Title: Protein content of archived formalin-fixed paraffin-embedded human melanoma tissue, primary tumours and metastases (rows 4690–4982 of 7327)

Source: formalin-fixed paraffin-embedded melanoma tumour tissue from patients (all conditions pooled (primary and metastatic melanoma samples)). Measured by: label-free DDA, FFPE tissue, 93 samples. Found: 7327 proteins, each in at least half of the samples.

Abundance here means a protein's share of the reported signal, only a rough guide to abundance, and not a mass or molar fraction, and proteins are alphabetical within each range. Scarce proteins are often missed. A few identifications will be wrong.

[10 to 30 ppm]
symbol	protein
AHSP	Alpha-hemoglobin-stabilizing protein
ALG5	Dolichyl-phosphate beta-glucosyltransferase
AMACR	Alpha-methylacyl-CoA racemase
ATP5MJ	ATP synthase F(0) complex subunit j, mitochondrial
BUD31	Protein BUD31 homolog
CARD11	Caspase recruitment domain-containing protein 11
CASP6	Caspase-6
CCZ1B	Vacuolar fusion protein CCZ1 homolog B
CD99	CD99 antigen
CEP41	Centrosomal protein of 41 kDa
CERS2	Ceramide synthase 2
CIAO3	Cytosolic iron-sulfur assembly component 3
CLCN6	H(+)/Cl(-) exchange transporter 6
COX7A2L	Cytochrome c oxidase subunit 7A2-like, mitochondrial
CRYZL1	Quinone oxidoreductase-like protein 1
CXorf38	Uncharacterized protein CXorf38
DGUOK	Deoxyguanosine kinase, mitochondrial
ERBB2	Receptor tyrosine-protein kinase erbB-2
FAM136A	Protein FAM136A
FYN	Tyrosine-protein kinase Fyn
GP1BA	Platelet glycoprotein Ib alpha chain
HDDC3	Guanosine-3',5'-bis(diphosphate) 3'-pyrophosphohydrolase MESH1
IGLV8-61	Immunoglobulin lambda variable 8-61
IL1RN	Interleukin-1 receptor antagonist protein
IRF2BP1	Interferon regulatory factor 2-binding protein 1
IVNS1ABP	Influenza virus NS1A-binding protein
JAK3	Tyrosine-protein kinase JAK3
KBTBD11	Kelch repeat and BTB domain-containing protein 11
LETMD1	LETM1 domain-containing protein 1
LOXL3	Lysyl oxidase homolog 3
LSM14A	Protein LSM14 homolog A
MARK2	Serine/threonine-protein kinase MARK2
MTIF3	Translation initiation factor IF-3, mitochondrial
MVB12A	Multivesicular body subunit 12A
NUDT16L1	Tudor-interacting repair regulator protein
OSBPL10	Oxysterol-binding protein-related protein 10
OTUD4	OTU domain-containing protein 4
P2RX4	P2X purinoceptor 4
PCYOX1L	Prenylcysteine oxidase 1-like
PLCB2	1-phosphatidylinositol 4,5-bisphosphate phosphodiesterase beta-2
PLEKHF2	Pleckstrin homology domain-containing family F member 2
PRX	Periaxin
PTPN7	Tyrosine-protein phosphatase non-receptor type 7
PTRH2	Peptidyl-tRNA hydrolase 2, mitochondrial
RAP1A	Ras-related protein Rap-1A
RASSF10	Ras association domain-containing protein 10
RCL1	RNA 3'-terminal phosphate cyclase-like protein
RCOR3	REST corepressor 3
REL	Proto-oncogene c-Rel
RNPS1	RNA-binding protein with serine-rich domain 1
SETD3	Actin-histidine N-methyltransferase
SLAIN2	SLAIN motif-containing protein 2
SNRPC	U1 small nuclear ribonucleoprotein C
SREK1	Splicing regulatory glutamine/lysine-rich protein 1
STX6	Syntaxin-6
TFEC	Transcription factor EC
TIMM9	Mitochondrial import inner membrane translocase subunit Tim9
TK2	Thymidine kinase 2, mitochondrial
TRAF1	TNF receptor-associated factor 1
TRIQK	Triple QxxK/R motif-containing protein
TRMT2A	tRNA (uracil-5-)-methyltransferase homolog A
VAMP2	Vesicle-associated membrane protein 2
VMA22	Vacuolar ATPase assembly protein VMA22
VPS50	Syndetin
VTI1A	Vesicle transport through interaction with t-SNAREs homolog 1A
ZAN	Zonadhesin

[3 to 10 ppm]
gene	protein
ABCA6	ATP-binding cassette sub-family A member 6
ABHD5	1-acylglycerol-3-phosphate O-acyltransferase ABHD5
ABHD6	Monoacylglycerol lipase ABHD6
ACTR10	Actin-related protein 10
ADAMTSL4	ADAMTS-like protein 4
ADGRE5	Adhesion G protein-coupled receptor E5
ADIRF	Adipogenesis regulatory factor
AGPAT5	1-acyl-sn-glycerol-3-phosphate acyltransferase epsilon
AGTRAP	Type-1 angiotensin II receptor-associated protein
AKAP8	A-kinase anchor protein 8
AKR1E2	1,5-anhydro-D-fructose reductase
AKT2	RAC-beta serine/threonine-protein kinase
ALKBH5	RNA demethylase ALKBH5
AMFR	E3 ubiquitin-protein ligase AMFR
ANAPC5	Anaphase-promoting complex subunit 5
APOOL	MICOS complex subunit MIC27
ARMC9	LisH domain-containing protein ARMC9
ARSB	Arylsulfatase B
ATP2C1	Calcium-transporting ATPase type 2C member 1
B4GAT1	Beta-1,4-glucuronyltransferase 1
BLOC1S2	Biogenesis of lysosome-related organelles complex 1 subunit 2
C4BPB	C4b-binding protein beta chain
CA6	Carbonic anhydrase 6
CACNA1B	Voltage-dependent N-type calcium channel subunit alpha-1B
CALCOCO2	Calcium-binding and coiled-coil domain-containing protein 2
CAPN7	Calpain-7
CBX1	Chromobox protein homolog 1
CCDC134	Coiled-coil domain-containing protein 134
CCDC43	Coiled-coil domain-containing protein 43
CCDC86	Coiled-coil domain-containing protein 86
CD207	C-type lectin domain family 4 member K
CD46	Membrane cofactor protein
CD6	T-cell differentiation antigen CD6
CD93	Complement component C1q receptor
CDC42EP1	Cdc42 effector protein 1
CDK4	Cyclin-dependent kinase 4
CDK6	Cyclin-dependent kinase 6
CEACAM6	Cell adhesion molecule CEACAM6
CEMIP	Cell migration-inducing and hyaluronan-binding protein
CETN2	Centrin-2
CHD2	Chromodomain-helicase-DNA-binding protein 2
CLIC3	Chloride intracellular channel protein 3
CLN6	Ceroid-lipofuscinosis neuronal protein 6
CNPY4	Protein canopy homolog 4
COX20	Cytochrome c oxidase assembly protein COX20, mitochondrial
CPXM1	Probable carboxypeptidase X1
CRTC1	CREB-regulated transcription coactivator 1
CXADR	Coxsackievirus and adenovirus receptor
CYP2U1	Cytochrome P450 2U1
DAXX	Death domain-associated protein 6
DDX20	Probable ATP-dependent RNA helicase DDX20
DERPC	Decreased expression in renal and prostate cancer protein
DHRS11	Dehydrogenase/reductase SDR family member 11
DHX57	Putative ATP-dependent RNA helicase DHX57
DIP2C	Disco-interacting protein 2 homolog C
DMXL2	DmX-like protein 2
DSTYK	Dual serine/threonine and tyrosine protein kinase
DYRK1A	Dual specificity tyrosine-phosphorylation-regulated kinase 1A
EBP	3-beta-hydroxysteroid-Delta(8),Delta(7)-isomerase
ECSIT	Evolutionarily conserved signaling intermediate in Toll pathway, mitochondrial
EEF2K	Eukaryotic elongation factor 2 kinase
EI24	Etoposide-induced protein 2.4 homolog
ELMOD2	ELMO domain-containing protein 2
EMG1	Ribosomal RNA small subunit methyltransferase NEP1
ETNK1	Ethanolamine kinase 1
FBXO45	F-box/SPRY domain-containing protein 1
FCGR1A	High affinity immunoglobulin gamma Fc receptor I
FGL2	Fibroleukin
FHIP2A	FHF complex subunit HOOK interacting protein 2A
FLYWCH2	FLYWCH family member 2
FNTB	Protein farnesyltransferase subunit beta
GALT	Galactose-1-phosphate uridylyltransferase
GNAI1	Guanine nucleotide-binding protein G(i) subunit alpha-1
GOLGA5	Golgin subfamily A member 5
GTF2H2	General transcription factor IIH subunit 2
GYG2	Glycogenin-2
HDAC2	Histone deacetylase 2
HDDC2	5'-deoxynucleotidase HDDC2
HID1	Protein HID1
HMGN5	High mobility group nucleosome-binding domain-containing protein 5
HSD3B1	3 beta-hydroxysteroid dehydrogenase/Delta 5-->4-isomerase type 1
HSPB8	Heat shock protein beta-8
IGHV1-18	Immunoglobulin heavy variable 1-18
IGHV3-20	Immunoglobulin heavy variable 3-20
IGHV3-49	Immunoglobulin heavy variable 3-49
IGHV4-30-2	Immunoglobulin heavy variable 4-30-2
IGHV4-34	Immunoglobulin heavy variable 4-34
IGHV5-51	Immunoglobulin heavy variable 5-51
IGLV3-16	Immunoglobulin lambda variable 3-16
IGLV6-57	Immunoglobulin lambda variable 6-57
INPP4B	Inositol polyphosphate 4-phosphatase type II
INTS9	Integrator complex subunit 9
ITGA2	Integrin alpha-2
KIF27	Kinesin-like protein KIF27
KIF3A	Kinesin-like protein KIF3A
KRT39	Keratin, type I cytoskeletal 39
KRTAP2-1	Keratin-associated protein 2-1
LIX1L	LIX1-like protein
LOXL2	Lysyl oxidase homolog 2
LRRC8E	Volume-regulated anion channel subunit LRRC8E
LSM1	U6 snRNA-associated Sm-like protein LSm1
LYRM2	LYR motif-containing protein 2
MAML2	Mastermind-like protein 2
MANBA	Beta-mannosidase
MAPT	Microtubule-associated protein tau
MDP1	Magnesium-dependent phosphatase 1
MED15	Mediator of RNA polymerase II transcription subunit 15
METTL9	Protein-L-histidine N-pros-methyltransferase
MKRN2	E3 ubiquitin-protein ligase makorin-2
MMRN2	Multimerin-2
MOCS3	Adenylyltransferase and sulfurtransferase MOCS3
MPC2	Mitochondrial pyruvate carrier 2
MPV17	Mitochondrial inner membrane protein Mpv17
MRPL23	Large ribosomal subunit protein uL23m
MRPL28	Large ribosomal subunit protein bL28m
MRPL53	Large ribosomal subunit protein mL53
MRPL57	Large ribosomal subunit protein mL63
MSR1	Macrophage scavenger receptor types I and II
MTFR1L	Mitochondrial fission regulator 1-like
MYOCD	Myocardin
NCAPH	Condensin complex subunit 2
NCBP3	Nuclear cap-binding protein subunit 3
NDUFAF7	Protein arginine methyltransferase NDUFAF7, mitochondrial
NDUFB11	NADH dehydrogenase [ubiquinone] 1 beta subcomplex subunit 11, mitochondrial
NDUFB3	NADH dehydrogenase [ubiquinone] 1 beta subcomplex subunit 3
NEFL	Neurofilament light polypeptide
NEO1	Neogenin
NME4	Nucleoside diphosphate kinase, mitochondrial
NOC4L	Nucleolar complex protein 4 homolog
NOL7	U3 small nucleolar RNA-associated protein NOL7
NOP9	Nucleolar protein 9
NR3C1	Glucocorticoid receptor
NRBP2	Nuclear receptor-binding protein 2
NSA2	Ribosome biogenesis protein NSA2 homolog
NUBP1	Cytosolic Fe-S cluster assembly factor NUBP1
NUP35	Nucleoporin NUP35
NUP43	Nucleoporin Nup43
OSTM1	Osteopetrosis-associated transmembrane protein 1
OXR1	Oxidation resistance protein 1
P3H4	Endoplasmic reticulum protein SC65
PARS2	Probable proline--tRNA ligase, mitochondrial
PARVB	Beta-parvin
PCDH7	Protocadherin-7
PCDHGA7	Protocadherin gamma-A7
PELO	Protein pelota homolog
PEX3	Peroxisomal biogenesis factor 3
PHKB	Phosphorylase b kinase regulatory subunit beta
PHRF1	PHD and RING finger domain-containing protein 1
PI4KB	Phosphatidylinositol 4-kinase beta
PIK3CB	Phosphatidylinositol 4,5-bisphosphate 3-kinase catalytic subunit beta isoform
PIP4P2	Type 2 phosphatidylinositol 4,5-bisphosphate 4-phosphatase
PLEKHA1	Pleckstrin homology domain-containing family A member 1
PLXDC2	Plexin domain-containing protein 2
POLR1F	DNA-directed RNA polymerase I subunit RPA43
POTEKP	Putative beta-actin-like protein 3
PPFIBP2	Liprin-beta-2
PPIC	Peptidyl-prolyl cis-trans isomerase C
PPP1R14B	Protein phosphatase 1 regulatory subunit 14B
PPP3CC	Serine/threonine-protein phosphatase 2B catalytic subunit gamma isoform
PRKAA2	5'-AMP-activated protein kinase catalytic subunit alpha-2
PRNP	Major prion protein
PRXL2B	Prostamide/prostaglandin F synthase
PSMG1	Proteasome assembly chaperone 1
PTGES	Prostaglandin E synthase
PTP4A2	Protein tyrosine phosphatase type IVA 2
PTPMT1	Phosphatidylglycerophosphatase and protein-tyrosine phosphatase 1
PTPRF	Receptor-type tyrosine-protein phosphatase F
PTTG1IP	Pituitary tumor-transforming gene 1 protein-interacting protein
PUDP	Pseudouridine-5'-phosphatase
PUS7	Pseudouridylate synthase 7 homolog
QRICH1	Transcriptional regulator QRICH1
QTRT2	Queuine tRNA-ribosyltransferase accessory subunit 2
RAB2B	Ras-related protein Rab-2B
RALGPS2	Ras-specific guanine nucleotide-releasing factor RalGPS2
RANBP10	Ran-binding protein 10
RASA2	Ras GTPase-activating protein 2
RETREG3	Reticulophagy regulator 3
RMC1	Regulator of MON1-CCZ1 complex
RPRD1A	Regulation of nuclear pre-mRNA domain-containing protein 1A
RPS6KA4	Ribosomal protein S6 kinase alpha-4
RRAS2	Ras-related protein R-Ras2
RRP8	Ribosomal RNA-processing protein 8
RTKN	Rhotekin
SAR1B	Small COPII coat GTPase SAR1B
SASH3	SAM and SH3 domain-containing protein 3
SDR9C7	Short-chain dehydrogenase/reductase family 9C member 7
SELENOF	Selenoprotein F
SERF2	Small EDRK-rich factor 2
SETD1A	Histone-lysine N-methyltransferase SETD1A
SF3B4	Splicing factor 3B subunit 4
SIRT3	NAD-dependent protein deacetylase sirtuin-3, mitochondrial
SLC25A32	Solute carrier family 25 member 32
SLC39A7	Zinc transporter SLC39A7
SMAP	Small acidic protein
SPOUT1	28S rRNA (uridine-N(3))-methyltransferase
SPRY4	Protein sprouty homolog 4
STK11IP	Serine/threonine-protein kinase 11-interacting protein
STRN4	Striatin-4
STXBP6	Syntaxin-binding protein 6
SUN3	SUN domain-containing protein 3
SYNRG	Synergin gamma
SZRD1	SUZ RNA-binding domain-containing
TBC1D2	TBC1 domain family member 2A
TCF25	Ribosome quality control complex subunit TCF25
TM7SF2	Delta(14)-sterol reductase TM7SF2
TMCC3	Transmembrane and coiled-coil domain protein 3
TOMM22	Mitochondrial import receptor subunit TOM22 homolog
TOR1A	Torsin-1A
TOR1AIP2	Torsin-1A-interacting protein 2
TOR4A	Torsin-4A
TRABD	TraB domain-containing protein
TRIM4	E3 ubiquitin-protein ligase TRIM4
TRIP4	Activating signal cointegrator 1
TSC2	Tuberin
TTC9	Tetratricopeptide repeat protein 9A
UBR7	Putative E3 ubiquitin-protein ligase UBR7
UBXN7	UBX domain-containing protein 7
UGGT2	UDP-glucose:glycoprotein glucosyltransferase 2
UNC79	Protein unc-79 homolog
USF1	Upstream stimulatory factor 1
USP4	Ubiquitin carboxyl-terminal hydrolase 4
UTP3	Something about silencing protein 10
WDR74	WD repeat-containing protein 74
ZC3H7B	Zinc finger CCCH domain-containing protein 7B
ZFPL1	Zinc finger protein-like 1
ZNF326	DBIRD complex subunit ZNF326
ZNF444	Zinc finger protein 444